Title: A0A287K550 (Uncharacterized protein) in Hordeum vulgare

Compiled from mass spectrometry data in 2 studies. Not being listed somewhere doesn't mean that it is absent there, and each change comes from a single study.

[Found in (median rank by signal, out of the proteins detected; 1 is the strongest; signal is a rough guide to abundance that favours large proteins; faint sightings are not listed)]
root — #70 of 1900 (1 study)
root tip — #140 of 3900 (1 study)
shoot — #96 of 1800 (1 study)

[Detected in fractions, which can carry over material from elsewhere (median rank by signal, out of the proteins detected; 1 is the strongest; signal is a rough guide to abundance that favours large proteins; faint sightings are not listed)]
root tip, chromosome-depleted fraction — #250 of 4200 (1 study)
root tip, chromosomes — #450 of 3400 (1 study)